DDX5 (DEAD (Asp-Glu-Ala-Asp) box helicase 5), Equus caballus [A0A5F5PTL3]

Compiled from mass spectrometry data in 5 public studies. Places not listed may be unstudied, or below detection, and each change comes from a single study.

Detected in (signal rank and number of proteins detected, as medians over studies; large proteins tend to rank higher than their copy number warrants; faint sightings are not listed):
- articular cartilage — no. 340 of 3000 (1 study)
- common digital extensor tendon — no. 410 of 3800 (1 study)
- myofibroblasts — no. 410 of 3200 (1 study)
- superficial digital flexor tendon — no. 490 of 4600 (1 study)
- deep digital flexor tendon — no. 490 of 3900 (1 study)
- endometrium — no. 860 of 2000 (1 study)
- right atrium — no. 3000 of 4800 (1 study)
- left atrium — no. 3000 of 4500 (1 study)
- right ventricle — no. 3200 of 4600 (1 study)
- left ventricle — no. 3100 of 4500 (1 study)